PCDH1 (Protocadherin 1), Bos taurus

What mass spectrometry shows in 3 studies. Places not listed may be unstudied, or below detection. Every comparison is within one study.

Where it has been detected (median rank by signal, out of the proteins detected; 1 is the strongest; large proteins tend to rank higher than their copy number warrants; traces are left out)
- kidney  rank 1800 of 5200 (1 study)
- arcuate nucleus  rank 1900 of 4300 (1 study)

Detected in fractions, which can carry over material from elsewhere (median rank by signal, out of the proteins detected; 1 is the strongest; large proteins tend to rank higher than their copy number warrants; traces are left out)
- rod outer segments, membranes  rank 820 of 2900 (1 study)